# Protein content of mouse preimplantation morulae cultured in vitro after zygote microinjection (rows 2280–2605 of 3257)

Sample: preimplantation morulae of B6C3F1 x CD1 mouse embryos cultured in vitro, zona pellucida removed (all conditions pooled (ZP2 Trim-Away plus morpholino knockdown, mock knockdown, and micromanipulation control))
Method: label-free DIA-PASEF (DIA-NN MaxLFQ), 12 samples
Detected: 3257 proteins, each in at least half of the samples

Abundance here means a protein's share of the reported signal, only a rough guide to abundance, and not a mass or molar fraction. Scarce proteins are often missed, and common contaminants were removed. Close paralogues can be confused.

E3 SUMO-protein ligase RanBP2 (Ranbp2): 36 ppm, detected in 10 of 12; Malonyl-CoA-acyl carrier protein transacylase, mitochondrial (Mcat): 36 ppm; Transmembrane protein 59 (Tmem59): 36 ppm, detected in 10 of 12; Atrophin-1 (Atn1): 36 ppm; Protein zwilch homolog (Zwilch): 36 ppm, detected in 10 of 12; Nucleoporin NUP42 (Nup42): 36 ppm, detected in 7 of 12; Regulator of G-protein signaling 10 (Rgs10): 36 ppm, detected in 11 of 12; Pumilio RNA-binding family member 2 (Pum2): 36 ppm, detected in 10 of 12; Vacuolar protein sorting-associated protein 4B (Vps4b): 36 ppm, detected in 9 of 12; WD repeat domain 36 (Wdr36): 36 ppm, detected in 11 of 12; Adenosine 3'-phospho 5'-phosphosulfate transporter 1 (Slc35b2): 36 ppm; N-acetylglucosamine-6-phosphate deacetylase (Amdhd2): 36 ppm; UDP-glucose 6-dehydrogenase (Ugdh): 36 ppm, detected in 11 of 12; YTH domain-containing family protein 3 (Ythdf3): 36 ppm, detected in 11 of 12; Charged multivesicular body protein 3 (Chmp3): 36 ppm, detected in 10 of 12; Selenide, water dikinase 2 (Sephs2): 35 ppm; Sodium-dependent proline transporter (Slc6a7): 35 ppm, detected in 9 of 12; 45 kDa calcium-binding protein (Sdf4): 35 ppm, detected in 11 of 12; Secretory carrier-associated membrane protein 1 (Scamp1): 35 ppm; Biliverdin reductase A (Blvra): 35 ppm, detected in 10 of 12; Small ribosomal subunit protein mS27 (Mrps27): 35 ppm; Proteasome activator complex subunit 1 (Psme1): 35 ppm; Importin-11 (Ipo11): 35 ppm; Cysteine and histidine-rich domain-containing protein 1 (Chordc1): 35 ppm, detected in 10 of 12; SPRY domain-containing protein 4 (Spryd4): 35 ppm, detected in 11 of 12; Protein disulfide-isomerase A5 (Pdia5): 35 ppm, detected in 8 of 12; Intermembrane lipid transfer protein VPS13A (Vps13a): 35 ppm, detected in 9 of 12; Large ribosomal subunit protein mL40 (Mrpl40): 35 ppm, detected in 10 of 12.
BRI3-binding protein (Bri3bp): 35 ppm; Nucleotide exchange factor SIL1 (Sil1): 35 ppm, detected in 11 of 12; Surfeit locus protein 4 (Surf4): 35 ppm, detected in 8 of 12; Protein FAM177A1 (Fam177a1): 35 ppm; CCR4-NOT transcription complex subunit 10 (Cnot10): 35 ppm, detected in 10 of 12; Protein SON (Son): 35 ppm, detected in 10 of 12; Myb-binding protein 1A (Mybbp1a): 35 ppm, detected in 10 of 12; Acyl-Coenzyme A dehydrogenase family, member 12 (Acad12): 35 ppm; WASH complex subunit 3 (Washc3): 35 ppm, detected in 10 of 12; V-type proton ATPase subunit C 1 (Atp6v1c1): 35 ppm, detected in 10 of 12; Survival of motor neuron-related-splicing factor 30 (Smndc1): 35 ppm, detected in 9 of 12; MAD2L1-binding protein (Mad2l1bp): 35 ppm, detected in 10 of 12; Tetratricopeptide repeat protein 4 (Ttc4): 35 ppm; Polyadenylate-binding protein-interacting protein 2 (Paip2): 34 ppm; Nucleolar transcription factor 1 (Ubtf): 34 ppm, detected in 9 of 12; Endonuclease G, mitochondrial (Endog): 34 ppm, detected in 9 of 12; Pantothenate kinase 3 (Pank3): 34 ppm, detected in 10 of 12; DNA replication complex GINS protein PSF1 (Gins1): 34 ppm, detected in 11 of 12; Emerin (Emd): 34 ppm, detected in 11 of 12; Trafficking protein particle complex subunit 12 (Trappc12): 34 ppm, detected in 11 of 12; THO complex subunit 7 homolog (Thoc7): 34 ppm, detected in 11 of 12; Kinesin light chain 4 (Klc4): 34 ppm; Folylpolyglutamate synthase, mitochondrial (Fpgs): 34 ppm; ATP-binding cassette sub-family E member 1 (Abce1): 34 ppm, detected in 7 of 12; Nuclear receptor 2C2-associated protein (Nr2c2ap): 34 ppm, detected in 11 of 12; Low-density lipoprotein receptor-related protein 2 (Lrp2): 34 ppm, detected in 10 of 12; BAG family molecular chaperone regulator 1 (Bag1): 34 ppm; Peptidyl-prolyl cis-trans isomerase FKBP5 (Fkbp5): 34 ppm, detected in 11 of 12.
Acetyl-CoA acetyltransferase, cytosolic (Acat2): 34 ppm, detected in 11 of 12; ATPase family AAA domain-containing protein 3A (Atad3a): 34 ppm, detected in 10 of 12; Signal peptidase complex catalytic subunit SEC11A (Sec11a): 34 ppm, detected in 10 of 12; Signal recognition particle subunit SRP68 (Srp68): 34 ppm; Mitogen-activated protein kinase 9 (Mapk9): 34 ppm, detected in 10 of 12; Mediator of RNA polymerase II transcription subunit 29 (Med29): 34 ppm, detected in 10 of 12; Ubiquinone biosynthesis O-methyltransferase, mitochondrial (Coq3): 34 ppm, detected in 11 of 12; Large proline-rich protein BAG6 (Bag6): 34 ppm, detected in 10 of 12; Tether containing UBX domain for GLUT4 (Aspscr1): 34 ppm, detected in 9 of 12; RNA-binding protein 47 (Rbm47): 34 ppm, detected in 10 of 12; Large ribosomal subunit protein mL53 (Mrpl53): 34 ppm; Microfibrillar-associated protein 1A (Mfap1a/Mfap1b): 34 ppm; SUZ RNA-binding domain-containing (Szrd1): 34 ppm; Target of EGR1 protein 1 (Toe1): 34 ppm, detected in 11 of 12; Nuclear pore complex protein Nup155 (Nup155): 34 ppm, detected in 9 of 12; Formin-binding protein 1-like (Fnbp1l): 34 ppm; Integrin beta-2 (Itgb2): 34 ppm, detected in 9 of 12; Snurportin-1 (Snupn): 34 ppm, detected in 11 of 12; Regulator of MON1-CCZ1 complex (Rmc1): 34 ppm, detected in 11 of 12; RNA-binding protein 12 (Rbm12): 33 ppm; 2 cell stage variable group member 1B (Tcstv1b): 33 ppm; TOM1-like protein 2 (Tom1l2): 33 ppm; Phosphatidylinositol-binding clathrin assembly protein (Picalm): 33 ppm, detected in 11 of 12; Serine/threonine-protein kinase N2 (Pkn2): 33 ppm, detected in 11 of 12; TBC1 domain family member 23 (Tbc1d23): 33 ppm, detected in 11 of 12; Transcription factor CP2-like protein 1 (Tfcp2l1): 33 ppm, detected in 11 of 12; Trafficking protein particle complex subunit 2-like protein (Trappc2l): 33 ppm; Pre-mRNA-processing-splicing factor 8 (Prpf8): 33 ppm, detected in 11 of 12.
Bifunctional 3'-phosphoadenosine 5'-phosphosulfate synthase 1 (Papss1): 33 ppm, detected in 8 of 12; Sorting nexin-11 (Snx11): 33 ppm, detected in 11 of 12; Oxysterol-binding protein-related protein 9 (Osbpl9): 33 ppm, detected in 11 of 12; Mitochondrial antiviral-signaling protein (Mavs): 33 ppm; Dolichol-phosphate mannosyltransferase subunit 3 (Dpm3): 33 ppm; Protein canopy homolog 2 (Cnpy2): 33 ppm, detected in 9 of 12; Transmembrane emp24 domain-containing protein 1 (Tmed1): 33 ppm, detected in 10 of 12; Deoxyribose-phosphate aldolase (Dera): 33 ppm, detected in 11 of 12; U1 small nuclear ribonucleoprotein 70 kDa (Snrnp70): 33 ppm, detected in 9 of 12; DDB1- and CUL4-associated factor 7 (Dcaf7): 33 ppm, detected in 11 of 12; TOM1-like protein 1 (Tom1l1): 33 ppm, detected in 10 of 12; Exosome complex component RRP45 (Exosc9): 33 ppm, detected in 10 of 12; Copper homeostasis protein cutC homolog (Cutc): 33 ppm; F-box/LRR-repeat protein 20 (Fbxl20): 33 ppm, detected in 9 of 12; Peroxisomal acyl-coenzyme A oxidase 1 (Acox1): 33 ppm, detected in 11 of 12; Formin-binding protein 4 (Fnbp4): 33 ppm; Exportin-T (Xpot): 33 ppm; Acetyl-CoA carboxylase 1 (Acaca): 33 ppm, detected in 10 of 12; Probable E3 ubiquitin-protein ligase IRF2BPL (Irf2bpl): 33 ppm; Protein phosphatase 1 regulatory subunit 12A (Ppp1r12a): 33 ppm, detected in 9 of 12; Syntaxin-6 (Stx6): 32 ppm, detected in 11 of 12; High mobility group nucleosome-binding domain-containing protein 5 (Hmgn5): 32 ppm; Outer kinetochore KNL1 complex subunit ZWINT (Zwint): 32 ppm, detected in 11 of 12; Gem-associated protein 5 (Gemin5): 32 ppm; M-phase phosphoprotein 6 (Mphosph6): 32 ppm, detected in 11 of 12; Eukaryotic translation initiation factor 4E type 1B (Eif4e1b): 32 ppm; Tyrosine-protein phosphatase non-receptor type 6 (Ptpn6): 32 ppm, detected in 11 of 12; Perilipin-3 (Plin3): 32 ppm, detected in 11 of 12.
Solute carrier family 45 member 3 (Slc45a3): 32 ppm; Protein NipSnap homolog 3B (Nipsnap3b): 32 ppm, detected in 10 of 12; Interleukin enhancer-binding factor 2 (Ilf2): 32 ppm, detected in 10 of 12; Mitochondrial import inner membrane translocase subunit Tim29 (Timm29): 32 ppm, detected in 9 of 12; Thioredoxin domain-containing protein 2 (Txndc2): 32 ppm; N(alpha)-acetyltransferase 15, NatA auxiliary subunit (Naa15): 32 ppm, detected in 11 of 12; MICOS complex subunit MIC13 (Micos13): 32 ppm, detected in 8 of 12; THO complex subunit 6 homolog (Thoc6): 32 ppm; Protein transport protein Sec16A (Sec16a): 32 ppm, detected in 11 of 12; DNA replication complex GINS protein SLD5 (Gins4): 32 ppm; Monocarboxylate transporter 1 (Slc16a1): 32 ppm; Cystathionine gamma-lyase (Cth): 32 ppm, detected in 11 of 12; Kynurenine formamidase (Afmid): 32 ppm; Serine/threonine-protein phosphatase 4 regulatory subunit 3A (Ppp4r3a): 32 ppm; Xaa-Pro aminopeptidase 3 (Xpnpep3): 32 ppm, detected in 11 of 12; Centromere-associated protein E (Cenpe): 32 ppm, detected in 11 of 12; Oogenesin-1 (Oog1): 32 ppm, detected in 11 of 12; Prostacyclin synthase (Ptgis): 32 ppm; L-aminoadipate-semialdehyde dehydrogenase-phosphopantetheinyl transferase (Aasdhppt): 32 ppm, detected in 9 of 12; AP-3 complex subunit beta-1 (Ap3b1): 32 ppm; Mitochondrial import receptor subunit TOM5 homolog (Tomm5): 32 ppm, detected in 11 of 12; WD repeat-containing protein 18 (Wdr18): 32 ppm, detected in 11 of 12; Protein ARK2N (Ark2n): 32 ppm, detected in 10 of 12; CGG triplet repeat-binding protein 1 (Cggbp1): 32 ppm; Calcineurin subunit B type 1 (Ppp3r1): 32 ppm, detected in 11 of 12; Peroxisomal membrane protein PEX13 (Pex13): 32 ppm; Ceruloplasmin (Cp): 32 ppm, detected in 9 of 12; Nucleobindin-2 (Nucb2): 32 ppm.
Condensin complex subunit 2 (Ncaph): 32 ppm; Proline dehydrogenase 1, mitochondrial (Prodh): 32 ppm, detected in 11 of 12; Magnesium-dependent phosphatase 1 (Mdp1): 32 ppm; PSME3-interacting protein (Psme3ip1): 32 ppm, detected in 11 of 12; TOX high mobility group box family member 4 (Tox4): 32 ppm; Splicing regulator SDE2 (Sde2): 31 ppm; Large ribosomal subunit protein uL29 (Rpl35): 31 ppm; Lanosterol synthase (Lss): 31 ppm, detected in 10 of 12; Rho guanine nucleotide exchange factor 7 (Arhgef7): 31 ppm; Acyl-coenzyme A diphosphatase NUDT19 (Nudt19): 31 ppm, detected in 9 of 12; Cytokine receptor-like factor 3 (Crlf3): 31 ppm; Negative elongation factor D (Nelfcd): 31 ppm, detected in 9 of 12; Tyrosine-protein phosphatase non-receptor type 1 (Ptpn1): 31 ppm, detected in 11 of 12; Solute carrier family 15 member 4 (Slc15a4): 31 ppm, detected in 11 of 12; TP53-binding protein 1 (Tp53bp1): 31 ppm, detected in 11 of 12; Maspardin (Spg21): 31 ppm, detected in 11 of 12; Choline transporter-like protein 2 (Slc44a2): 31 ppm, detected in 11 of 12; Vesicle-associated membrane protein 4 (Vamp4): 31 ppm, detected in 10 of 12; ATP synthase mitochondrial F1 complex assembly factor 1 (Atpaf1): 31 ppm, detected in 8 of 12; 6-phosphofructo-2-kinase/fructose-2,6-biphosphatase 3 (Pfkfb3): 31 ppm, detected in 8 of 12; Baculoviral IAP repeat-containing protein 5 (Birc5): 31 ppm, detected in 10 of 12; Splicing regulatory glutamine/lysine-rich protein 1 (Srek1): 31 ppm, detected in 10 of 12; DNA repair protein RAD51 homolog 1 (Rad51): 31 ppm; Ubiquilin-4 (Ubqln4): 31 ppm, detected in 11 of 12; Dolichyl-diphosphooligosaccharide--protein glycosyltransferase subunit STT3A (Stt3a): 31 ppm, detected in 9 of 12; NADH dehydrogenase [ubiquinone] 1 subunit C2 (Ndufc2): 31 ppm, detected in 7 of 12; Periodic tryptophan protein 2 homolog (Pwp2): 31 ppm, detected in 11 of 12; ADP-ribosylation factor GTPase-activating protein 2 (Arfgap2): 31 ppm, detected in 10 of 12.
Lysophospholipid acyltransferase 5 (Lpcat3): 31 ppm; Complex I intermediate-associated protein 30, mitochondrial (Ndufaf1): 31 ppm, detected in 11 of 12; Exosome complex component CSL4 (Exosc1): 31 ppm, detected in 11 of 12; PNMA family member 6E (Pnma6e): 31 ppm; Collagen alpha-1(I) chain (Col1a1): 31 ppm; Tetratricopeptide repeat protein 33 (Ttc33): 31 ppm; Importin-9 (Ipo9): 31 ppm; Perilipin-2 (Plin2): 31 ppm, detected in 8 of 12; 5',3'-nucleotidase, cytosolic (Nt5c): 31 ppm, detected in 11 of 12; Tumor necrosis factor alpha-induced protein 8 (Tnfaip8): 31 ppm, detected in 11 of 12; Phytanoyl-CoA dioxygenase, peroxisomal (Phyh): 31 ppm, detected in 11 of 12; Cell cycle checkpoint protein RAD1 (Rad1): 30 ppm, detected in 9 of 12; Small nuclear ribonucleoprotein Sm D2 (Snrpd2): 30 ppm, detected in 8 of 12; RNA polymerase-associated protein LEO1 (Leo1): 30 ppm, detected in 9 of 12; Signal recognition particle 14 kDa protein (Srp14): 30 ppm, detected in 11 of 12; NTF2-related export protein 1 (Nxt1): 30 ppm, detected in 11 of 12; Exosome RNA helicase MTR4 (Mtrex): 30 ppm; AMP deaminase 2 (Ampd2): 30 ppm, detected in 11 of 12; Solute carrier family 25 member 35 (Slc25a35): 30 ppm, detected in 10 of 12; Cell division cycle protein 20 homolog (Cdc20): 30 ppm, detected in 11 of 12; Malignant T-cell-amplified sequence 1 (Mcts1): 30 ppm, detected in 7 of 12; Exportin-5 (Xpo5): 30 ppm, detected in 10 of 12; SAP30-binding protein (Sap30bp): 30 ppm, detected in 11 of 12; DnaJ homolog subfamily C member 24 (Dnajc24): 30 ppm, detected in 9 of 12; Dual specificity mitogen-activated protein kinase kinase 4 (Map2k4): 30 ppm, detected in 11 of 12; Acyl-coenzyme A thioesterase 2, mitochondrial (Acot2): 30 ppm, detected in 11 of 12; Large ribosomal subunit protein mL46 (Mrpl46): 30 ppm; Exportin-4 (Xpo4): 30 ppm, detected in 9 of 12.
Ceramide synthase 2 (Cers2): 30 ppm, detected in 8 of 12; Acyl-coenzyme A thioesterase THEM4 (Them4): 30 ppm, detected in 9 of 12; DNA-directed RNA polymerase II subunit RPB2 (Polr2b): 30 ppm; BSD domain-containing protein 1 (Bsdc1): 30 ppm, detected in 10 of 12; Claudin-4 (Cldn4): 30 ppm, detected in 11 of 12; Hydroxyacylglutathione hydrolase, mitochondrial (Hagh): 30 ppm, detected in 10 of 12; SPRY domain-containing protein 7 (Spryd7): 30 ppm, detected in 10 of 12; Developmentally-regulated GTP-binding protein 1 (Drg1): 30 ppm; Inactive hydroxysteroid dehydrogenase-like protein 1 (Hsdl1): 30 ppm, detected in 8 of 12; E3 SUMO-protein ligase NSE2 (Nsmce2): 30 ppm, detected in 10 of 12; Immunity-related GTPase family Q protein (Irgq): 30 ppm; Nuclear pore complex protein Nup214 (Nup214): 30 ppm, detected in 11 of 12; Inactive C-alpha-formylglycine-generating enzyme 2 (Sumf2): 30 ppm, detected in 11 of 12; Phospholipid-transporting ATPase IA (Atp8a1): 29 ppm, detected in 8 of 12; ADP-ribose glycohydrolase OARD1 (Oard1): 29 ppm, detected in 10 of 12; Prolyl-tRNA synthetase associated domain-containing protein 1 (Prorsd1): 29 ppm, detected in 10 of 12; Large ribosomal subunit protein mL49 (Mrpl49): 29 ppm, detected in 10 of 12; Syntaxin-binding protein 2 (Stxbp2): 29 ppm, detected in 11 of 12; Septin-8 (Septin8): 29 ppm, detected in 10 of 12; Inactive 2'-5' oligoadenylate synthetase 1C (Oas1c): 29 ppm, detected in 11 of 12; Protein ecdysoneless homolog (Ecd): 29 ppm, detected in 9 of 12; Syndecan-1 (Sdc1): 29 ppm, detected in 10 of 12; Coronin-1A (Coro1a): 29 ppm, detected in 9 of 12; Developmental pluripotency-associated protein 3 (Dppa3): 29 ppm; DNA-directed RNA polymerase I subunit RPA2 (Polr1b): 29 ppm, detected in 9 of 12; Phosphoinositide phospholipase C (Plcd1): 29 ppm; Phenylalanine--tRNA ligase beta subunit (Farsb): 29 ppm, detected in 11 of 12; Protein Njmu-R1 (Q9CYI0): 29 ppm, detected in 8 of 12.
Signal peptidase complex subunit 3 (Spcs3): 29 ppm, detected in 9 of 12; rRNA 2'-O-methyltransferase fibrillarin (Fbl): 29 ppm, detected in 9 of 12; tRNA-splicing endonuclease subunit Sen15 (Tsen15): 29 ppm, detected in 10 of 12; Protein LSM14 homolog B (Lsm14b): 29 ppm, detected in 9 of 12; Guanine nucleotide-binding protein G(I)/G(S)/G(T) subunit beta-2 (Gnb2): 29 ppm, detected in 11 of 12; Sorting nexin-15 (Snx15): 29 ppm; Large ribosomal subunit protein eL34 (Rpl34): 29 ppm, detected in 10 of 12; RIKEN cDNA 2310061I04 gene (2310061I04Rik): 29 ppm, detected in 10 of 12; E3 ubiquitin-protein ligase RNF25 (Rnf25): 29 ppm, detected in 9 of 12; Stathmin-3 (Stmn3): 29 ppm; Collagen triple helix repeat-containing protein 1 (Cthrc1): 29 ppm, detected in 8 of 12; ATP-binding cassette sub-family F member 1 (Abcf1): 29 ppm, detected in 11 of 12; DNA-directed RNA polymerase III subunit RPC7 (Polr3g): 29 ppm, detected in 9 of 12; Arf-GAP domain and FG repeat-containing protein 1 (Agfg1): 29 ppm, detected in 10 of 12; Protein MIX23 (Mix23): 29 ppm, detected in 8 of 12; Large ribosomal subunit protein mL41 (Mrpl41): 29 ppm, detected in 11 of 12; E3 ubiquitin-protein ligase NEDD4-like (Nedd4l): 29 ppm, detected in 10 of 12; UV radiation resistance-associated protein (Uvrag): 28 ppm, detected in 10 of 12; Target of Myb1 membrane trafficking protein (Tom1): 28 ppm, detected in 10 of 12; Protein NDRG4 (Ndrg4): 28 ppm; Poly(ADP-ribose) glycohydrolase (Parg): 28 ppm, detected in 9 of 12; Protein LTV1 homolog (Ltv1): 28 ppm, detected in 9 of 12; Non-structural maintenance of chromosomes element 4 (Nsmce4a): 28 ppm; Kelch domain-containing protein 4 (Klhdc4): 28 ppm; Nucleolar RNA helicase 2 (Ddx21): 28 ppm, detected in 10 of 12; DNA repair protein XRCC4 (Xrcc4): 28 ppm; Valine--tRNA ligase (Vars1): 28 ppm, detected in 10 of 12; DNA replication complex GINS protein PSF3 (Gins3): 28 ppm, detected in 9 of 12.
Oxysterol-binding protein-related protein 8 (Osbpl8): 28 ppm, detected in 10 of 12; Small EDRK-rich factor 2 (Serf2): 28 ppm, detected in 10 of 12; Hsp70-binding protein 1 (Hspbp1): 28 ppm, detected in 11 of 12; HCLS1-binding protein 3 (Hs1bp3): 28 ppm, detected in 10 of 12; Protein yippee-like 5 (Ypel5): 28 ppm, detected in 10 of 12; Large ribosomal subunit protein uL24m (Mrpl24): 28 ppm, detected in 10 of 12; Nuclear inhibitor of protein phosphatase 1 (Ppp1r8): 28 ppm, detected in 10 of 12; Biogenesis of lysosome-related organelles complex 1 subunit 4 (Bloc1s4): 28 ppm; Large ribosomal subunit protein mL38 (Mrpl38): 28 ppm, detected in 10 of 12; Retinol dehydrogenase 11 (Rdh11): 28 ppm, detected in 10 of 12; Large ribosomal subunit protein uL16 (Rpl10): 28 ppm, detected in 7 of 12; Replication factor C subunit 3 (Rfc3): 28 ppm; Plasminogen activator inhibitor 2, macrophage (Serpinb2): 28 ppm, detected in 8 of 12; Phosducin-like protein (Pdcl): 28 ppm, detected in 11 of 12; NADH dehydrogenase [ubiquinone] 1 alpha subcomplex subunit 9, mitochondrial (Ndufa9): 28 ppm, detected in 6 of 12; Pre-mRNA-splicing factor RBM22 (Rbm22): 28 ppm, detected in 10 of 12; Importin subunit alpha-5 (Kpna1): 28 ppm, detected in 9 of 12; Adipocyte plasma membrane-associated protein (Apmap): 28 ppm, detected in 11 of 12; Vacuolar protein sorting-associated protein 28 homolog (Vps28): 28 ppm, detected in 10 of 12; Tyrosine--tRNA ligase, cytoplasmic (Yars1): 28 ppm, detected in 8 of 12; Integrin alpha-V (Itgav): 28 ppm, detected in 11 of 12; DNA-directed RNA polymerase II subunit RPB11 (Polr2j): 28 ppm, detected in 8 of 12; Polypeptide N-acetylgalactosaminyltransferase 12 (Galnt12): 28 ppm, detected in 10 of 12; Transportin-2 (Tnpo2): 28 ppm, detected in 9 of 12; Hexokinase-1 (Hk1): 28 ppm, detected in 8 of 12; Serine/threonine-protein kinase DCLK2 (Dclk2): 28 ppm, detected in 10 of 12; tRNA (guanine(37)-N(1))-methyltransferase (Trmt5): 28 ppm, detected in 10 of 12; Tetratricopeptide repeat protein 19, mitochondrial (Ttc19): 27 ppm, detected in 11 of 12.
Integrin-linked kinase-associated serine/threonine phosphatase 2C (Ilkap): 27 ppm, detected in 8 of 12; General transcription factor 3C polypeptide 4 (Gtf3c4): 27 ppm, detected in 10 of 12; Acyl-CoA-binding domain-containing protein 6 (Acbd6): 27 ppm, detected in 10 of 12; Methylcrotonoyl-CoA carboxylase subunit alpha, mitochondrial (Mccc1): 27 ppm, detected in 11 of 12; Porphobilinogen deaminase (Hmbs): 27 ppm, detected in 11 of 12; Stromal membrane-associated protein 2 (Smap2): 27 ppm, detected in 11 of 12; Dynein light chain Tctex-type 1 (Dynlt1): 27 ppm, detected in 8 of 12; Elongator complex protein 2 (Elp2): 27 ppm; Sarcoplasmic/endoplasmic reticulum calcium ATPase regulator ARLN (Arln): 27 ppm; Centromere protein H (Cenph): 27 ppm, detected in 10 of 12; Replication termination factor 2 (Rtf2): 27 ppm, detected in 11 of 12; Differentially expressed in FDCP 8 (Def8): 27 ppm, detected in 8 of 12; Nuclear valosin-containing protein-like (Nvl): 27 ppm, detected in 11 of 12; Core-binding factor subunit beta (Cbfb): 27 ppm, detected in 11 of 12; Golgi reassembly-stacking protein 1 (Gorasp1): 27 ppm, detected in 11 of 12; Peptidyl-prolyl cis-trans isomerase E (Ppie): 27 ppm, detected in 6 of 12; Catenin alpha-1 (Ctnna1): 27 ppm; PAN2-PAN3 deadenylation complex catalytic subunit Pan2 (Pan2): 27 ppm, detected in 9 of 12; Golgin subfamily A member 4 (Golga4): 27 ppm, detected in 9 of 12; Transport and Golgi organization protein 1 homolog (Mia3): 27 ppm, detected in 11 of 12; ADP-ribosylation factor GTPase-activating protein 1 (Arfgap1): 27 ppm, detected in 9 of 12; UPF0696 protein C11orf68 homolog (Bles03): 27 ppm, detected in 6 of 12; RING1 and YY1-binding protein (Rybp): 27 ppm, detected in 11 of 12; Protein Mdm4 (Mdm4): 27 ppm, detected in 11 of 12; Beclin-2 (Becn2): 27 ppm, detected in 8 of 12; Methionine--tRNA ligase, cytoplasmic (Mars1): 27 ppm, detected in 9 of 12; Cell division cycle 5-like protein (Cdc5l): 27 ppm, detected in 11 of 12; Eukaryotic translation initiation factor 4 gamma 1 (Eif4g1): 27 ppm, detected in 11 of 12.
Kinetochore-associated protein 1 (Kntc1): 27 ppm, detected in 10 of 12; Mocs2: 27 ppm, detected in 9 of 12; Serine--tRNA ligase, mitochondrial (Sars2): 27 ppm; Ribosome-releasing factor 2, mitochondrial (Gfm2): 26 ppm, detected in 10 of 12; E3 ubiquitin-protein ligase RMND5A (Rmnd5a): 26 ppm, detected in 11 of 12; Active breakpoint cluster region-related protein (Abr): 26 ppm, detected in 10 of 12; Negative elongation factor E (Nelfe): 26 ppm, detected in 10 of 12; RAC-gamma serine/threonine-protein kinase (Akt3): 26 ppm, detected in 10 of 12; Deoxyhypusine hydroxylase (Dohh): 26 ppm, detected in 8 of 12; UDP-N-acetylglucosamine transferase subunit ALG13 (Alg13): 26 ppm, detected in 9 of 12; V-type proton ATPase 116 kDa subunit a 2 (Atp6v0a2): 26 ppm, detected in 8 of 12; Bifunctional coenzyme A synthase (Coasy): 26 ppm, detected in 11 of 12; CAP-Gly domain-containing linker protein 2 (Clip2): 26 ppm; BCAS3 microtubule associated cell migration factor (Bcas3): 26 ppm; Synaptobrevin homolog YKT6 (Ykt6): 26 ppm; Delta(14)-sterol reductase LBR (Lbr): 26 ppm, detected in 10 of 12; Dynactin subunit 5 (Dctn5): 26 ppm, detected in 10 of 12; DnaJ homolog subfamily C member 3 (Dnajc3): 26 ppm, detected in 10 of 12.